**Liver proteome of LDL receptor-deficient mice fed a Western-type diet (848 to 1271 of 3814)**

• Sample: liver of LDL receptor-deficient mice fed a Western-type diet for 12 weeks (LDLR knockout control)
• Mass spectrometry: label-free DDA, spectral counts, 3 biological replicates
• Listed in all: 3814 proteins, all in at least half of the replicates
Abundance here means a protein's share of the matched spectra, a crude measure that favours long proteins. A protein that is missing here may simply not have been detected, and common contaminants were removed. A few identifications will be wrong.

Myo18a (Unconventional myosin-XVIIIa): 300 ppm; Eif4b (Eukaryotic translation initiation factor 4B): 300 ppm; Sfpq (Splicing factor, proline- and glutamine-rich): 300 ppm; Psmd3 (26S proteasome non-ATPase regulatory subunit 3): 300 ppm; Mup3 (Major urinary protein 3): 300 ppm; Vps13a (Intermembrane lipid transfer protein VPS13A): 290 ppm; Arpc1b (Actin-related protein 2/3 complex subunit 1B): 290 ppm; Atp11c (Phospholipid-transporting ATPase 11C): 290 ppm; Ugt1a6 (UDP-glucuronosyltransferase 1A6): 290 ppm.
Hsd3b3 (3 beta-hydroxysteroid dehydrogenase/Delta 5-->4-isomerase type 3): 290 ppm; Anxa1 (Annexin A1): 290 ppm; Emilin1 (EMILIN-1): 290 ppm; Lipa (Lysosomal acid lipase/cholesteryl ester hydrolase): 290 ppm; Serpina10 (Protein Z-dependent protease inhibitor): 290 ppm; Psme1 (Proteasome activator complex subunit 1): 290 ppm; Tpp1 (Tripeptidyl-peptidase 1): 290 ppm; Rpl14 (Large ribosomal subunit protein eL14): 290 ppm; Ndufb4 (NADH dehydrogenase [ubiquinone] 1 beta subcomplex subunit 4): 290 ppm.
Cyp2c54 (Cytochrome P450 2C54): 290 ppm; Mars1 (Methionine--tRNA ligase, cytoplasmic): 290 ppm; Ldhc (L-lactate dehydrogenase C chain): 290 ppm; Ckm (Creatine kinase M-type): 290 ppm; Psmb1 (Proteasome subunit beta type-1): 290 ppm; Bcl2l13 (Bcl-2-like protein 13): 290 ppm; Abce1 (ATP-binding cassette sub-family E member 1): 290 ppm; Itpr1 (Inositol 1,4,5-trisphosphate-gated calcium channel ITPR1): 290 ppm; Hebp1 (Heme-binding protein 1): 290 ppm.
Slc25a22 (Mitochondrial glutamate carrier 1): 290 ppm; Abcf1 (ATP-binding cassette sub-family F member 1): 290 ppm; Grin2b (Glutamate receptor ionotropic, NMDA 2B): 290 ppm; Prpf8 (Pre-mRNA-processing-splicing factor 8): 290 ppm; Scg2 (Secretogranin-2): 290 ppm; Hint2 (Adenosine 5'-monophosphoramidase HINT2): 290 ppm; Urah (5-hydroxyisourate hydrolase): 290 ppm; Sptb (Spectrin beta chain, erythrocytic): 290 ppm; Ap2a1 (AP-2 complex subunit alpha-1): 290 ppm.
Gsr (Glutathione reductase, mitochondrial): 290 ppm; A1cf (APOBEC1 complementation factor): 290 ppm; Pygm (Glycogen phosphorylase, muscle form): 290 ppm; Ca2 (Carbonic anhydrase 2): 290 ppm; Ugt3a2 (UDP-glucuronosyltransferase 3A2): 290 ppm; Postn (Periostin): 290 ppm; Uhrf1 (E3 ubiquitin-protein ligase UHRF1): 280 ppm; Atp2a1 (Sarcoplasmic/endoplasmic reticulum calcium ATPase 1): 280 ppm; Thbs4 (Thrombospondin-4): 280 ppm.
Hsdl2 (Hydroxysteroid dehydrogenase-like protein 2): 280 ppm; Fggy (FGGY carbohydrate kinase domain-containing protein): 280 ppm; Adhfe1 (Hydroxyacid-oxoacid transhydrogenase, mitochondrial): 280 ppm; Grpel1 (GrpE protein homolog 1, mitochondrial): 280 ppm; Coq8a (Atypical kinase COQ8A, mitochondrial): 280 ppm; Kyat3 (Kynurenine--oxoglutarate transaminase 3): 280 ppm; Acot12 (Acetyl-coenzyme A thioesterase): 280 ppm; Qsox1 (Sulfhydryl oxidase 1): 280 ppm; Iah1 (Isoamyl acetate-hydrolyzing esterase 1 homolog): 280 ppm.
Sult1d1 (Sulfotransferase 1 family member D1): 280 ppm; Myl6 (Myosin light polypeptide 6): 280 ppm; Hnrnpab (Heterogeneous nuclear ribonucleoprotein A/B): 280 ppm; Cpn2 (Carboxypeptidase N subunit 2): 280 ppm; Ptgr3 (Prostaglandin reductase-3): 280 ppm; Psmd12 (26S proteasome non-ATPase regulatory subunit 12): 280 ppm; Coro1b (Coronin-1B): 280 ppm; Nefm (Neurofilament medium polypeptide): 280 ppm; Basp1 (Brain acid soluble protein 1): 280 ppm.
Prps1 (Ribose-phosphate pyrophosphokinase 1): 280 ppm; Hsd17b2 (Estradiol 17-beta-dehydrogenase 2): 280 ppm; Atl3 (Atlastin-3): 280 ppm; Hsd17b11 (Estradiol 17-beta-dehydrogenase 11): 280 ppm; Gpam (Glycerol-3-phosphate acyltransferase 1, mitochondrial): 280 ppm; Qars1 (Glutamine--tRNA ligase): 280 ppm; Srrm2 (Serine/arginine repetitive matrix protein 2): 280 ppm; Atp6v1b2 (V-type proton ATPase subunit B, brain isoform): 280 ppm; Aldoc (Fructose-bisphosphate aldolase C): 280 ppm.
Xpnpep1 (Xaa-Pro aminopeptidase 1): 280 ppm; Cisd1 (CDGSH iron-sulfur domain-containing protein 1): 270 ppm; Rps21 (Small ribosomal subunit protein eS21): 270 ppm; Ndufc2 (NADH dehydrogenase [ubiquinone] 1 subunit C2): 270 ppm; FAM120A (Constitutive coactivator of PPAR-gamma-like protein 1): 270 ppm; Cadps (Calcium-dependent secretion activator 1): 270 ppm; Cops4 (COP9 signalosome complex subunit 4): 270 ppm; Lypla1 (Acyl-protein thioesterase 1): 270 ppm; Tomm22 (Mitochondrial import receptor subunit TOM22 homolog): 270 ppm.
Cbs (Cystathionine beta-synthase): 270 ppm; Arpc4 (Actin-related protein 2/3 complex subunit 4): 270 ppm; Mpc2 (Mitochondrial pyruvate carrier 2): 270 ppm; Dmxl2 (DmX-like protein 2): 270 ppm; Cfp (Properdin): 270 ppm; Rplp1 (Large ribosomal subunit protein P1): 270 ppm; Actr1b (Beta-centractin): 270 ppm; Ddi2 (Protein DDI1 homolog 2): 270 ppm; Fahd2a (Oxaloacetate tautomerase Fahd2a, mitochondrial): 270 ppm.
Cpq (Carboxypeptidase Q): 270 ppm; Rab10 (Ras-related protein Rab-10): 270 ppm; Serpinh1 (Serpin H1): 270 ppm; Mtdh (Protein LYRIC): 270 ppm; Csnk2b (Casein kinase II subunit beta): 270 ppm; Psma1 (Proteasome subunit alpha type-1): 270 ppm; Nes (Nestin): 270 ppm; Actr2 (Actin-related protein 2): 270 ppm; Crat (Carnitine O-acetyltransferase): 270 ppm.
Ndufs3 (NADH dehydrogenase [ubiquinone] iron-sulfur protein 3, mitochondrial): 270 ppm; Slco1a1 (Solute carrier organic anion transporter family member 1A1): 270 ppm; Camk2b (Calcium/calmodulin-dependent protein kinase type II subunit beta): 270 ppm; Tpr (Nucleoprotein TPR): 270 ppm; Dpp7 (Dipeptidyl peptidase 2): 270 ppm; Cdc42 (Cell division control protein 42 homolog): 270 ppm; Ndufs8 (NADH dehydrogenase [ubiquinone] iron-sulfur protein 8, mitochondrial): 270 ppm; Hdhd3 (Haloacid dehalogenase-like hydrolase domain-containing protein 3): 270 ppm; Fabp5 (Fatty acid-binding protein 5): 270 ppm.
Gnas (Guanine nucleotide-binding protein G(s) subunit alpha isoforms short): 270 ppm; Plxnb2 (Plexin-B2): 270 ppm; Rpl23a (Large ribosomal subunit protein uL23): 270 ppm; Ndufs5 (NADH dehydrogenase [ubiquinone] iron-sulfur protein 5): 270 ppm; Pdlim1 (PDZ and LIM domain protein 1): 270 ppm; Tle6 (Transducin-like enhancer protein 6): 270 ppm; Pak2 (Serine/threonine-protein kinase PAK 2): 270 ppm; Ethe1 (Persulfide dioxygenase ETHE1, mitochondrial): 260 ppm; Agt (Angiotensinogen): 260 ppm.
Cul1 (Cullin-1): 260 ppm; Pck2 (Phosphoenolpyruvate carboxykinase [GTP], mitochondrial): 260 ppm; Gamt (Guanidinoacetate N-methyltransferase): 260 ppm; Eps8l2 (Epidermal growth factor receptor kinase substrate 8-like protein 2): 260 ppm; Stt3a (Dolichyl-diphosphooligosaccharide--protein glycosyltransferase subunit STT3A): 260 ppm; C1qbp (Complement component 1 Q subcomponent-binding protein, mitochondrial): 260 ppm; Yars1 (Tyrosine--tRNA ligase, cytoplasmic): 260 ppm; Sephs2 (Selenide, water dikinase 2): 260 ppm; Tinagl1 (Tubulointerstitial nephritis antigen-like): 260 ppm.
Dglucy (D-glutamate cyclase, mitochondrial): 260 ppm; Psmd7 (26S proteasome non-ATPase regulatory subunit 7): 260 ppm; Ndufs6 (NADH dehydrogenase [ubiquinone] iron-sulfur protein 6, mitochondrial): 260 ppm; Cenpv (Centromere protein V): 260 ppm; Huwe1 (E3 ubiquitin-protein ligase HUWE1): 260 ppm; Sfxn5 (Sideroflexin-5): 260 ppm; C9 (Complement component C9): 260 ppm; Rpl23 (Large ribosomal subunit protein uL14): 260 ppm; Hspa1b (Heat shock 70 kDa protein 1B): 260 ppm.
Sqor (Sulfide:quinone oxidoreductase, mitochondrial): 260 ppm; Tfrc (Transferrin receptor protein 1): 260 ppm; Serpina3n (Serine protease inhibitor A3N): 260 ppm; Tagln2 (Transgelin-2): 260 ppm; Acta1 (Actin, alpha skeletal muscle): 260 ppm; Map6 (Microtubule-associated protein 6): 260 ppm; Agpat2 (1-acyl-sn-glycerol-3-phosphate acyltransferase beta): 260 ppm; Samhd1 (Deoxynucleoside triphosphate triphosphohydrolase SAMHD1): 260 ppm; S100a6 (Protein S100-A6): 260 ppm.
Ces1e (Carboxylesterase 1E): 260 ppm; Atp5f1d (ATP synthase F(1) complex subunit delta, mitochondrial): 260 ppm; Naxd (ATP-dependent (S)-NAD(P)H-hydrate dehydratase): 260 ppm; Fdxr (NADPH:adrenodoxin oxidoreductase, mitochondrial): 260 ppm; Nlrp5 (NACHT, LRR and PYD domains-containing protein 5): 260 ppm; Ndufa6 (NADH dehydrogenase [ubiquinone] 1 alpha subcomplex subunit 6): 260 ppm; Psma2 (Proteasome subunit alpha type-2): 260 ppm; Cbr4 (3-oxoacyl-[acyl-carrier-protein] reductase): 260 ppm; Nqo2 (Ribosyldihydronicotinamide dehydrogenase [quinone]): 260 ppm.
Nop56 (Nucleolar protein 56): 260 ppm; H3-5/H3c1/H3c2/… (Histone H3.3C): 260 ppm; Akr1b1 (Aldo-keto reductase family 1 member B1): 260 ppm; Glrx5 (Glutaredoxin-related protein 5, mitochondrial): 260 ppm; Sf3b1 (Splicing factor 3B subunit 1): 260 ppm; Oxsm (3-oxoacyl-[acyl-carrier-protein] synthase, mitochondrial): 260 ppm; Syn1 (Synapsin-1): 260 ppm; Gatm (Glycine amidinotransferase, mitochondrial): 260 ppm; Igkc (Immunoglobulin kappa constant): 260 ppm.
Vwf (von Willebrand factor): 260 ppm; Proz (Vitamin K-dependent protein Z): 260 ppm; Rps26 (Small ribosomal subunit protein eS26): 260 ppm; Mlycd (Malonyl-CoA decarboxylase, mitochondrial): 260 ppm; Srl (Sarcalumenin): 260 ppm; Apool (MICOS complex subunit Mic27): 260 ppm; Rpl10a (Large ribosomal subunit protein uL1): 260 ppm; Bbox1 (Gamma-butyrobetaine dioxygenase): 260 ppm; Ipo5 (Importin-5): 260 ppm.
Niban2 (Protein Niban 2): 260 ppm; Arf4 (ADP-ribosylation factor 4): 260 ppm; Hprt1 (Hypoxanthine-guanine phosphoribosyltransferase): 250 ppm; Rps6 (Small ribosomal subunit protein eS6): 250 ppm; Lifr (Leukemia inhibitory factor receptor): 250 ppm; Cotl1 (Coactosin-like protein): 250 ppm; Psmc5 (26S proteasome regulatory subunit 8): 250 ppm; Maoa (Amine oxidase [flavin-containing] A): 250 ppm; C4bpa (C4b-binding protein): 250 ppm.
Septin11 (Septin-11): 250 ppm; Rps11 (Small ribosomal subunit protein uS17): 250 ppm; H2-Q10 (H-2 class I histocompatibility antigen, Q10 alpha chain): 250 ppm; Zyx (Zyxin): 250 ppm; Scpep1 (Retinoid-inducible serine carboxypeptidase): 250 ppm; Nap1l4 (Nucleosome assembly protein 1-like 4): 250 ppm; Timm44 (Mitochondrial import inner membrane translocase subunit TIM44): 250 ppm; Serbp1 (SERPINE1 mRNA-binding protein 1): 250 ppm; Ugt1a9 (UDP-glucuronosyltransferase 1A9): 250 ppm.
Septin2 (Septin-2): 250 ppm; Apex1 (DNA repair nuclease/redox regulator APEX1): 250 ppm; Ndufab1 (Acyl carrier protein, mitochondrial): 250 ppm; Pdxk (Pyridoxal kinase): 250 ppm; Rmdn2 (Regulator of microtubule dynamics protein 2): 250 ppm; Ero1a (ERO1-like protein alpha): 250 ppm; Bag3 (BAG family molecular chaperone regulator 3): 250 ppm; Stoml2 (Stomatin-like protein 2, mitochondrial): 250 ppm; Cdh2 (Cadherin-2): 250 ppm.
Rpl15 (Large ribosomal subunit protein eL15): 250 ppm; Nid2 (Nidogen-2): 250 ppm; Hoga1 (4-hydroxy-2-oxoglutarate aldolase, mitochondrial): 250 ppm; Ndufa5 (NADH dehydrogenase [ubiquinone] 1 alpha subcomplex subunit 5): 250 ppm; Ube2l3 (Ubiquitin-conjugating enzyme E2 L3): 250 ppm; Rhoa (Transforming protein RhoA): 250 ppm; Psmb7 (Proteasome subunit beta type-7): 250 ppm; Slc12a5 (Solute carrier family 12 member 5): 250 ppm; Sacm1l (Phosphatidylinositol-3-phosphatase SAC1): 250 ppm.
Lactb (Serine beta-lactamase-like protein LACTB, mitochondrial): 250 ppm; Pnpo (Pyridoxine-5'-phosphate oxidase): 250 ppm; Gls (Glutaminase kidney isoform, mitochondrial): 250 ppm; Lrrc47 (Leucine-rich repeat-containing protein 47): 250 ppm; Matr3 (Matrin-3): 250 ppm; Myl12b (Myosin regulatory light chain 12B): 250 ppm; Ndufs4 (NADH dehydrogenase [ubiquinone] iron-sulfur protein 4, mitochondrial): 250 ppm; Ttc36 (Tetratricopeptide repeat protein 36): 250 ppm; Gnai2 (Guanine nucleotide-binding protein G(i) subunit alpha-2): 250 ppm.
Slco1b2 (Solute carrier organic anion transporter family member 1B2): 250 ppm; Serping1 (Plasma protease C1 inhibitor): 250 ppm; Psmd4 (26S proteasome non-ATPase regulatory subunit 4): 250 ppm; Rab5c (Ras-related protein Rab-5C): 250 ppm; Mtx2 (Metaxin-2): 250 ppm; Mgll (Monoglyceride lipase): 250 ppm; Mtch1 (Mitochondrial carrier homolog 1): 250 ppm; Septin9 (Septin-9): 250 ppm; Hnrnph1 (Heterogeneous nuclear ribonucleoprotein H): 250 ppm.
Acot2 (Acyl-coenzyme A thioesterase 2, mitochondrial): 250 ppm; Dnm2 (Dynamin-2): 240 ppm; Nop58 (Nucleolar protein 58): 240 ppm; Rpl31 (Large ribosomal subunit protein eL31): 240 ppm; Atp6v0a1 (V-type proton ATPase 116 kDa subunit a 1): 240 ppm; L2hgdh (L-2-hydroxyglutarate dehydrogenase, mitochondrial): 240 ppm; Mavs (Mitochondrial antiviral-signaling protein): 240 ppm; Prodh2 (Hydroxyproline dehydrogenase): 240 ppm; Psma5 (Proteasome subunit alpha type-5): 240 ppm.
Pxn (Paxillin): 240 ppm; Mbl1 (Mannose-binding protein A): 240 ppm; Emc1 (ER membrane protein complex subunit 1): 240 ppm; Auh (Methylglutaconyl-CoA hydratase, mitochondrial): 240 ppm; Gck (Hexokinase-4): 240 ppm; Pm20d1 (N-fatty-acyl-amino acid synthase/hydrolase PM20D1): 240 ppm; Erap1 (Endoplasmic reticulum aminopeptidase 1): 240 ppm; Csrp1 (Cysteine and glycine-rich protein 1): 240 ppm; Rab11b (Ras-related protein Rab-11B): 240 ppm.
Hao1 (2-Hydroxyacid oxidase 1): 240 ppm; Pdha2 (Pyruvate dehydrogenase E1 component subunit alpha, testis-specific form, mitochondrial): 240 ppm; Tmpo (Lamina-associated polypeptide 2, isoforms beta/delta/epsilon/gamma): 240 ppm; Mup20 (Major urinary protein 20): 240 ppm; Chd4 (Chromodomain-helicase-DNA-binding protein 4): 240 ppm; Cyp2c40 (Cytochrome P450 2C40): 240 ppm; Gaa (Lysosomal alpha-glucosidase): 240 ppm; Myo6 (Unconventional myosin-VI): 240 ppm; Pgls (6-phosphogluconolactonase): 240 ppm.
Col1a2 (Collagen alpha-2(I) chain): 240 ppm; Rpl13a (Large ribosomal subunit protein uL13): 240 ppm; Ptma (Prothymosin alpha): 240 ppm; Gsta4 (Glutathione S-transferase A4): 240 ppm; Nsfl1c (NSFL1 cofactor p47): 240 ppm; Ada (Adenosine deaminase): 240 ppm; Ddx39a (ATP-dependent RNA helicase DDX39A): 240 ppm; Srcin1 (SRC kinase signaling inhibitor 1): 240 ppm; Pdpr (Pyruvate dehydrogenase phosphatase regulatory subunit, mitochondrial): 240 ppm.
Tfam (Transcription factor A, mitochondrial): 240 ppm; Xpo1 (Exportin-1): 240 ppm; Col1a1 (Collagen alpha-1(I) chain): 240 ppm; Macroh2a2 (Core histone macro-H2A.2): 230 ppm; Ctsa (Lysosomal protective protein): 230 ppm; Ttc39c (Tetratricopeptide repeat protein 39C): 230 ppm; Trim28 (Transcription intermediary factor 1-beta): 230 ppm; Uqcrh (Cytochrome b-c1 complex subunit 6, mitochondrial): 230 ppm; Ywhah (14-3-3 protein eta): 230 ppm.
Rnpep (Aminopeptidase B): 230 ppm; Metap1 (Methionine aminopeptidase 1): 230 ppm; Lgals3bp (Galectin-3-binding protein): 230 ppm; Anxa11 (Annexin A11): 230 ppm; Apof (Apolipoprotein F): 230 ppm; Plaa (Phospholipase A-2-activating protein): 230 ppm; Pgm3 (Phosphoacetylglucosamine mutase): 230 ppm; Acss3 (Acyl-CoA synthetase short-chain family member 3, mitochondrial): 230 ppm; Pcbp2 (Poly(rC)-binding protein 2): 230 ppm.
Col6a2 (Collagen alpha-2(VI) chain): 230 ppm; Pclo (Protein piccolo): 230 ppm; Epb41l2 (Band 4.1-like protein 2): 230 ppm; Rpl32 (Large ribosomal subunit protein eL32): 230 ppm; Tdo2 (Tryptophan 2,3-dioxygenase): 230 ppm; Fkbp2 (Peptidyl-prolyl cis-trans isomerase FKBP2): 230 ppm; Rps15a (Small ribosomal subunit protein uS8): 230 ppm; Rpl27 (Large ribosomal subunit protein eL27): 230 ppm; Dag1 (Dystroglycan 1): 230 ppm.
Dync2h1 (Cytoplasmic dynein 2 heavy chain 1): 230 ppm; Aimp1 (Aminoacyl tRNA synthase complex-interacting multifunctional protein 1): 230 ppm; Cyp8b1 (7-alpha-hydroxycholest-4-en-3-one 12-alpha-hydroxylase): 230 ppm; Pmpca (Mitochondrial-processing peptidase subunit alpha): 230 ppm; Cars1 (Cysteine--tRNA ligase, cytoplasmic): 230 ppm; Col6a1 (Collagen alpha-1(VI) chain): 230 ppm; Vapa (Vesicle-associated membrane protein-associated protein A): 230 ppm; Rps15 (Small ribosomal subunit protein uS19): 230 ppm; Nlrp4f (NACHT, LRR and PYD domains-containing protein 4F): 230 ppm.
Rps20 (Small ribosomal subunit protein uS10): 230 ppm; Srprb (Signal recognition particle receptor subunit beta): 230 ppm; Elavl1 (ELAV-like protein 1): 230 ppm; Rpl18 (Large ribosomal subunit protein eL18): 230 ppm; Gcsh (Glycine cleavage system H protein, mitochondrial): 230 ppm; Ufl1 (E3 UFM1-protein ligase 1): 230 ppm; Wars1 (Tryptophan--tRNA ligase, cytoplasmic): 230 ppm; Arhgdia (Rho GDP-dissociation inhibitor 1): 230 ppm; Gars1 (Glycine--tRNA ligase): 230 ppm.
Ubap2l (Ubiquitin-associated protein 2-like): 230 ppm; Clpx (ATP-dependent clpX-like chaperone, mitochondrial): 230 ppm; Dpp3 (Dipeptidyl peptidase 3): 230 ppm; Cpn1 (Carboxypeptidase N catalytic chain): 230 ppm; Mri1 (Methylthioribose-1-phosphate isomerase): 230 ppm; Mogs (Mannosyl-oligosaccharide glucosidase): 230 ppm; Coro1a (Coronin-1A): 230 ppm; Slc1a2 (Excitatory amino acid transporter 2): 230 ppm; Tardbp (TAR DNA-binding protein 43): 230 ppm.
Itgb1 (Integrin beta-1): 230 ppm; Atp4a (Potassium-transporting ATPase alpha chain 1): 220 ppm; Mup17 (Major urinary protein 17): 220 ppm; Psip1 (PC4 and SFRS1-interacting protein): 220 ppm; Mocs1 (Molybdenum cofactor biosynthesis protein 1): 220 ppm; Sars1 (Serine--tRNA ligase, cytoplasmic): 220 ppm; Rac1 (Ras-related C3 botulinum toxin substrate 1): 220 ppm; Myo5a (Unconventional myosin-Va): 220 ppm; Faf2 (FAS-associated factor 2): 220 ppm.
Srp54 (Signal recognition particle subunit SRP54): 220 ppm; Snap25 (Synaptosomal-associated protein 25): 220 ppm; Rpl27a (Large ribosomal subunit protein uL15): 220 ppm; G6pc1 (Glucose-6-phosphatase catalytic subunit 1): 220 ppm; Sf3a1 (Splicing factor 3A subunit 1): 220 ppm; Rtn3 (Reticulon-3): 220 ppm; Eif4h (Eukaryotic translation initiation factor 4H): 220 ppm; Nudt19 (Acyl-coenzyme A diphosphatase NUDT19): 220 ppm; Ssb (Lupus La protein homolog): 220 ppm.
Epx (Eosinophil peroxidase): 220 ppm; Bsg (Basigin): 220 ppm; Uqcr10 (Cytochrome b-c1 complex subunit 9): 220 ppm; Txnl1 (Thioredoxin-like protein 1): 220 ppm; Aldh18a1 (Delta-1-pyrroline-5-carboxylate synthase): 220 ppm; Atxn10 (Ataxin-10): 220 ppm; Rps16 (Small ribosomal subunit protein uS9): 220 ppm; Atp5mk (ATP synthase F(0) complex subunit k, mitochondrial): 220 ppm; Acsl4 (Long-chain-fatty-acid--CoA ligase 4): 220 ppm.
Acot1 (Acyl-coenzyme A thioesterase 1): 220 ppm; Crmp1 (Dihydropyrimidinase-related protein 1): 220 ppm; Tnpo1 (Transportin-1): 220 ppm; Ahcyl1 (S-adenosylhomocysteine hydrolase-like protein 1): 220 ppm; Ndufb8 (NADH dehydrogenase [ubiquinone] 1 beta subcomplex subunit 8, mitochondrial): 220 ppm; Prdx4 (Peroxiredoxin-4): 220 ppm; Psme2 (Proteasome activator complex subunit 2): 220 ppm; Sorbs1 (Sorbin and SH3 domain-containing protein 1): 220 ppm; Kif5b (Kinesin-1 heavy chain): 220 ppm.
Hnrnpa1 (Heterogeneous nuclear ribonucleoprotein A1): 220 ppm; Cyp4v2 (Cytochrome P450 4V2): 220 ppm; Myh4 (Myosin-4): 220 ppm; Esyt1 (Extended synaptotagmin-1): 220 ppm; Ndufa7 (NADH dehydrogenase [ubiquinone] 1 alpha subcomplex subunit 7): 220 ppm; Pfas (Phosphoribosylformylglycinamidine synthase): 220 ppm; Npepps (Puromycin-sensitive aminopeptidase): 220 ppm; Igfbp2 (Insulin-like growth factor-binding protein 2): 220 ppm; Fbl (rRNA 2'-O-methyltransferase fibrillarin): 220 ppm.
Ina (Alpha-internexin): 220 ppm; Pcbd1 (Pterin-4-alpha-carbinolamine dehydratase): 220 ppm; Ide (Insulin-degrading enzyme): 220 ppm; Ndufb7 (NADH dehydrogenase [ubiquinone] 1 beta subcomplex subunit 7): 220 ppm; Cfd (Complement factor D): 220 ppm; Mapk1 (Mitogen-activated protein kinase 1): 220 ppm; Mrps9 (Small ribosomal subunit protein uS9m): 220 ppm; Dst (Dystonin): 210 ppm; Hexb (Beta-hexosaminidase subunit beta): 210 ppm.
Ubxn1 (UBX domain-containing protein 1): 210 ppm; Pex19 (Peroxisomal biogenesis factor 19): 210 ppm; Cpt1b (Carnitine O-palmitoyltransferase 1, muscle isoform): 210 ppm; Eif3f (Eukaryotic translation initiation factor 3 subunit F): 210 ppm; Ctsc (Dipeptidyl peptidase 1): 210 ppm; Manba (Beta-mannosidase): 210 ppm; Rpl26 (Large ribosomal subunit protein uL24): 210 ppm; Nono (Non-POU domain-containing octamer-binding protein): 210 ppm; Scfd1 (Sec1 family domain-containing protein 1): 210 ppm.
Tubb3 (Tubulin beta-3 chain): 210 ppm; Ociad1 (OCIA domain-containing protein 1): 210 ppm; Cd5l (CD5 antigen-like): 210 ppm; Tgfbi (Transforming growth factor-beta-induced protein ig-h3): 210 ppm; Plpbp (Pyridoxal phosphate homeostasis protein): 210 ppm; Igfals (Insulin-like growth factor-binding protein complex acid labile subunit): 210 ppm; Dnajb11 (DnaJ homolog subfamily B member 11): 210 ppm; Sec13 (Protein SEC13 homolog): 210 ppm; Coro1c (Coronin-1C): 210 ppm.
Eif1 (Eukaryotic translation initiation factor 1): 210 ppm; Abcb11 (Bile salt export pump): 210 ppm; Mif (Macrophage migration inhibitory factor): 210 ppm; Ptges2 (Prostaglandin E synthase 2): 210 ppm; Dcxr (L-xylulose reductase): 210 ppm; Atp2b1 (Plasma membrane calcium-transporting ATPase 1): 210 ppm; Enpep (Glutamyl aminopeptidase): 210 ppm; Ube2n (Ubiquitin-conjugating enzyme E2 N): 210 ppm; Sdf2l1 (Stromal cell-derived factor 2-like protein 1): 210 ppm.
Psmb6 (Proteasome subunit beta type-6): 210 ppm; Clic1 (Chloride intracellular channel protein 1): 210 ppm; Masp1 (Mannan-binding lectin serine protease 1): 210 ppm; Ppt1 (Palmitoyl-protein thioesterase 1): 210 ppm; RTRAF (RNA transcription, translation and transport factor protein): 210 ppm; Dnaja2 (DnaJ homolog subfamily A member 2): 210 ppm; Ruvbl2 (RuvB-like 2): 210 ppm; Ctnna2 (Catenin alpha-2): 210 ppm; Pex11a (Peroxisomal membrane protein 11A): 210 ppm.
Slc25a4 (ADP/ATP translocase 1): 210 ppm; Sirt5 (NAD-dependent protein deacylase sirtuin-5, mitochondrial): 210 ppm; Mecp2 (Methyl-CpG-binding protein 2): 210 ppm; Sh3glb1 (Endophilin-B1): 210 ppm; Scd1 (Acyl-CoA desaturase 1): 210 ppm; Me3 (NADP-dependent malic enzyme, mitochondrial): 200 ppm; Psmc1 (26S proteasome regulatory subunit 4): 200 ppm; Snx3 (Sorting nexin-3): 200 ppm; Edc4 (Enhancer of mRNA-decapping protein 4): 200 ppm.
Timm50 (Mitochondrial import inner membrane translocase subunit TIM50): 200 ppm; Usp14 (Ubiquitin carboxyl-terminal hydrolase 14): 200 ppm; Snx2 (Sorting nexin-2): 200 ppm; Uchl1 (Ubiquitin carboxyl-terminal hydrolase isozyme L1): 200 ppm; Dnajc11 (DnaJ homolog subfamily C member 11): 200 ppm; Macrod1 (ADP-ribose glycohydrolase MACROD1): 200 ppm; Anks1b (Ankyrin repeat and sterile alpha motif domain-containing protein 1B): 200 ppm; Npc2 (NPC intracellular cholesterol transporter 2): 200 ppm; Pdlim5 (PDZ and LIM domain protein 5): 200 ppm.
Cyp2j5 (Cytochrome P450 2J5): 200 ppm.